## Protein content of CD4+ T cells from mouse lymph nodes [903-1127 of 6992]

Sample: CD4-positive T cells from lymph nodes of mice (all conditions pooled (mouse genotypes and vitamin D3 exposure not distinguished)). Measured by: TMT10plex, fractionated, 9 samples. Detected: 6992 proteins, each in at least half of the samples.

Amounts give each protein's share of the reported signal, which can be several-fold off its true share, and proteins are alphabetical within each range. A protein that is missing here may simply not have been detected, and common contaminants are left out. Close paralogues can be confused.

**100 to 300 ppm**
  Adrm1 Proteasomal ubiquitin receptor ADRM1
  Agfg1 Arf-GAP domain and FG repeat-containing protein 1
  Ahcyl1 S-adenosylhomocysteine hydrolase-like protein 1
  Aifm1 Apoptosis-inducing factor 1, mitochondrial
  Akap8 A-kinase anchor protein 8
  Akap9 A-kinase anchor protein 9
  Akr1a1 Aldo-keto reductase family 1 member A1
  Alyref THO complex subunit 4
  Anapc1 Anaphase-promoting complex subunit 1
  Ankfy1 Rabankyrin-5
  Anxa7 Annexin A7
  Ap2a1 AP-2 complex subunit alpha-1
  Ap2b1 AP-2 complex subunit beta
  Ap2m1 AP-2 complex subunit mu
  Apeh Acylamino-acid-releasing enzyme
  Apex1 DNA repair nuclease/redox regulator APEX1
  Apobec3 DNA dC->dU-editing enzyme APOBEC-3
  Aqr RNA helicase aquarius
  Arhgap25 Rho GTPase-activating protein 25
  Arpc3 Actin-related protein 2/3 complex subunit 3
  Atp2b1 Plasma membrane calcium-transporting ATPase 1
  Atp5pd ATP synthase peripheral stalk subunit d, mitochondrial
  Atp6v1a V-type proton ATPase catalytic subunit A
  Blvra Biliverdin reductase A
  Brix1 Ribosome biogenesis protein BRX1 homolog
  Bsg Basigin
  Btf3 Transcription factor BTF3
  Bub3 Mitotic checkpoint protein BUB3
  Capza2 F-actin-capping protein subunit alpha-2
  Cbx5 Chromobox protein homolog 5
  Ccdc47 PAT complex subunit CCDC47
  Cdc40 Pre-mRNA-processing factor 17
  Cdc42 Cell division control protein 42 homolog
  Cdk1 Cyclin-dependent kinase 1
  Cebpz CCAAT/enhancer-binding protein zeta
  Chordc1 Cysteine and histidine-rich domain-containing protein 1
  Clasp1 CLIP-associating protein 1
  Clasp2 CLIP-associating protein 2
  Clint1 Clathrin interactor 1
  Clpx ATP-dependent clpX-like chaperone, mitochondrial
  Cnot3 CCR4-NOT transcription complex subunit 3
  Cops4 COP9 signalosome complex subunit 4
  Coro1b Coronin-1B
  Cox4i1 Cytochrome c oxidase subunit 4 isoform 1, mitochondrial
  Cpne1 Copine-1
  Crabp2 Cellular retinoic acid-binding protein 2
  Crnkl1 Crooked neck-like protein 1
  Cstf2 Cleavage stimulation factor subunit 2
  Ddx10 Probable ATP-dependent RNA helicase DDX10
  Ddx39b Spliceosome RNA helicase Ddx39b
  Def6 Differentially expressed in FDCP 6
  Dhx29 ATP-dependent RNA helicase DHX29
  Dhx30 ATP-dependent RNA helicase DHX30
  Dkc1 H/ACA ribonucleoprotein complex subunit DKC1
  Dlat Dihydrolipoyllysine-residue acetyltransferase component of pyruvate dehydrogenase complex, mitochondrial
  Dlst Dihydrolipoyllysine-residue succinyltransferase component of 2-oxoglutarate dehydrogenase complex, mitochondrial
  Dnaja1 DnaJ homolog subfamily A member 1
  Dnttip2 Deoxynucleotidyltransferase terminal-interacting protein 2
  Dpp3 Dipeptidyl peptidase 3
  Ebna1bp2 Probable rRNA-processing protein EBP2
  Echs1 Enoyl-CoA hydratase, mitochondrial
  Edc4 Enhancer of mRNA-decapping protein 4
  Eed Polycomb protein EED
  Ehd4 EH domain-containing protein 4
  Eif2b3 Translation initiation factor eIF2B subunit gamma
  Elp2 Elongator complex protein 2
  Eps15 Epidermal growth factor receptor substrate 15
  Esf1 ESF1 homolog
  Farsa Phenylalanine--tRNA ligase alpha subunit
  Ftsj3 pre-rRNA 2'-O-ribose RNA methyltransferase FTSJ3
  G3bp1 Ras GTPase-activating protein-binding protein 1
  Gimap7 GTPase, IMAP family member 7
  Glrx3 Glutaredoxin-3
  Glyr1 Cytokine-like nuclear factor N-PAC
  Gm20431 Predicted gene 20431
  Grpel1 GrpE protein homolog 1, mitochondrial
  Gsr Glutathione reductase, mitochondrial
  Gtf2f2 General transcription factor IIF subunit 2
  H1-1 Histone H1.1
  H1-2 Histone H1.2
  H1-4 Histone H1.4
  Hadh Hydroxyacyl-coenzyme A dehydrogenase, mitochondrial
  Hdgfl2 Hepatoma-derived growth factor-related protein 2
  Helb DNA helicase B
  Hmgn2 Non-histone chromosomal protein HMG-17
  Hnrnpdl Heterogeneous nuclear ribonucleoprotein D-like
  Hnrnpll Heterogeneous nuclear ribonucleoprotein L-like
  Hnrnpr Heterogeneous nuclear ribonucleoprotein Q
  Hsd17b4 Peroxisomal multifunctional enzyme type 2
  Htatsf1 17S U2 SnRNP complex component HTATSF1
  Idh2 Isocitrate dehydrogenase [NADP], mitochondrial
  Iigp1 Interferon-inducible GTPase 1
  Ikzf1 DNA-binding protein Ikaros
  Ilk Scaffold protein ILK
  Incenp Inner centromere protein
  Itpr1 Inositol 1,4,5-trisphosphate-gated calcium channel ITPR1
  Itsn2 Intersectin-2
  Ivd Isovaleryl-CoA dehydrogenase, mitochondrial
  Kdm3a Lysine-specific demethylase 3A
  Lasp1 LIM and SH3 domain protein 1
  Lck Proto-oncogene tyrosine-protein kinase LCK
  Lmnb2 Lamin-B2
  Lrba Lipopolysaccharide-responsive and beige-like anchor protein
  Lrrc40 Leucine-rich repeat-containing protein 40
  Lsm14a Protein LSM14 homolog A
  Ly75 Lymphocyte antigen 75
  Malt1 Mucosa-associated lymphoid tissue lymphoma translocation protein 1 homolog
  Map2k1 Dual specificity mitogen-activated protein kinase kinase 1
  Mbnl1 Muscleblind-like protein 1
  Mphosph10 U3 small nucleolar ribonucleoprotein protein MPP10
  Mrto4 mRNA turnover protein 4 homolog
  Mta1 Metastasis-associated protein MTA1
  Mtarc2 Mitochondrial amidoxime reducing component 2
  Myl6 Myosin light polypeptide 6
  Naa25 N-alpha-acetyltransferase 25, NatB auxiliary subunit
  Naa50 N-alpha-acetyltransferase 50
  Ncapg Non-SMC condensin I complex, subunit G
  Ndufa10 NADH dehydrogenase [ubiquinone] 1 alpha subcomplex subunit 10, mitochondrial
  Niban1 Protein Niban 1
  Nmt1 Glycylpeptide N-tetradecanoyltransferase 1
  Nol11 Nucleolar protein 11
  Nsd2 Histone-lysine N-methyltransferase NSD2
  Nup155 Nuclear pore complex protein Nup155
  Nup160 Nuclear pore complex protein Nup160
  Nup88 Nuclear pore complex protein Nup88
  Nusap1 Nucleolar and spindle-associated protein 1
  Nvl Nuclear valosin-containing protein-like
  Opa1 Dynamin-like GTPase OPA1, mitochondrial
  Oxsr1 Serine/threonine-protein kinase OSR1
  P4ha1 Prolyl 4-hydroxylase subunit alpha-1
  Pdap1 28 kDa heat- and acid-stable phosphoprotein
  Pdk3 [Pyruvate dehydrogenase (acetyl-transferring)] kinase isozyme 3, mitochondrial
  Phf3 PHD finger protein 3
  Phf6 PHD finger protein 6
  Pitpnb Phosphatidylinositol transfer protein beta isoform
  Pkn1 Serine/threonine-protein kinase N1
  Pold3 DNA polymerase delta subunit 3
  Poldip3 Polymerase delta-interacting protein 3
  Ppat Amidophosphoribosyltransferase
  Ppme1 Protein phosphatase methylesterase 1
  Ppp2cb Serine/threonine-protein phosphatase 2A catalytic subunit beta isoform
  Ppp2r2a Serine/threonine-protein phosphatase 2A 55 kDa regulatory subunit B alpha isoform
  Prdx2 Peroxiredoxin-2
  Prmt5 Protein arginine N-methyltransferase 5
  Prp4k Serine/threonine-protein kinase PRP4 homolog
  Prpf4 U4/U6 small nuclear ribonucleoprotein Prp4
  Psma2 Proteasome subunit alpha type-2
  Psmc4 26S proteasome regulatory subunit 6B
  Psmd5 26S proteasome non-ATPase regulatory subunit 5
  Psme2 Proteasome activator complex subunit 2
  Pspc1 Paraspeckle component 1
  Ptpn1 Tyrosine-protein phosphatase non-receptor type 1
  Pycr2 Pyrroline-5-carboxylate reductase 2
  Rab10 Ras-related protein Rab-10
  Rab11b/Rab11a Ras-related protein Rab-11B
  Rab2a Ras-related protein Rab-2A
  Rbm10 RNA-binding protein 10
  Rbm15 RNA-binding protein 15
  Rbm26 RNA-binding protein 26
  Rfc2 Replication factor C subunit 2
  Rnf20 E3 ubiquitin-protein ligase BRE1A
  Rnf40 E3 ubiquitin-protein ligase BRE1B
  Rnmt mRNA cap guanine-N(7) methyltransferase
  Rnpep Aminopeptidase B
  Rpl35 Large ribosomal subunit protein uL29
  Rps15 Small ribosomal subunit protein uS19
  Rps25 Small ribosomal subunit protein eS25
  Rps26 Small ribosomal subunit protein eS26
  Rrp1b Ribosomal RNA processing protein 1 homolog B
  Rrs1 Ribosome biogenesis regulatory protein homolog
  Rsf1
  Rtf1 RNA polymerase-associated protein RTF1 homolog
  RTRAF RNA transcription, translation and transport factor protein
  Sacm1l Phosphatidylinositol-3-phosphatase SAC1
  Samm50 Sorting and assembly machinery component 50 homolog
  Sarnp SAP domain-containing ribonucleoprotein
  Scaf11 SR-related CTD-associated factor 11
  Sec23b Protein transport protein Sec23B
  Sec63 Translocation protein SEC63 homolog
  Septin2 Septin-2
  Setx Probable helicase senataxin
  Skic3 Superkiller complex protein 3
  Smg1 Serine/threonine-protein kinase SMG1
  Snrnp40 U5 small nuclear ribonucleoprotein 40 kDa protein
  Snrnp70 U1 small nuclear ribonucleoprotein 70 kDa
  Snrpa1 U2 small nuclear ribonucleoprotein A'
  Snu13 NHP2-like protein 1
  Snx6 Sorting nexin-6
  Spag9 C-Jun-amino-terminal kinase-interacting protein 4
  Srm Spermidine synthase
  Srrm1 Serine/arginine repetitive matrix protein 1
  Srsf2 Serine/arginine-rich splicing factor 2
  Srsf7 Serine/arginine-rich splicing factor 7
  Stk24 Serine/threonine-protein kinase 24
  Stt3a Dolichyl-diphosphooligosaccharide--protein glycosyltransferase subunit STT3A
  Suclg2 Succinate--CoA ligase [GDP-forming] subunit beta, mitochondrial
  Tap2 Antigen peptide transporter 2
  Tapbp Tapasin
  Tbc1d15 TBC1 domain family member 15
  Tbl3 Transducin beta-like protein 3
  Tex10 Testis-expressed protein 10
  Thoc1 THO complex subunit 1
  Trmt5 tRNA (guanine(37)-N(1))-methyltransferase
  Trrap Transformation/transcription domain-associated protein
  Ttc27 Tetratricopeptide repeat protein 27
  Tubb5 Tubulin beta-5 chain
  Tut4 Terminal uridylyltransferase 4
  U2af1 Splicing factor U2AF 35 kDa subunit
  Ube2n Ubiquitin-conjugating enzyme E2 N
  Uqcrb Cytochrome b-c1 complex subunit 7
  Usp15 Ubiquitin carboxyl-terminal hydrolase 15
  Usp24 Ubiquitin carboxyl-terminal hydrolase 24
  Usp47 Ubiquitin carboxyl-terminal hydrolase 47
  Utp18 U3 small nucleolar RNA-associated protein 18 homolog
  Utrn Utrophin
  Vwa5a von Willebrand factor A domain-containing protein 5A
  Wbp11 WW domain-binding protein 11
  Wdr12 Ribosome biogenesis protein WDR12
  Wdr43 WD repeat-containing protein 43
  Xpo5 Exportin-5
  Xpo7 Exportin-7
  Xrcc5 X-ray repair cross-complementing protein 5
  Xrn1 5'-3' exoribonuclease 1
  Zc3h15 Zinc finger CCCH domain-containing protein 15
  Zc3h18 Zinc finger CCCH domain-containing protein 18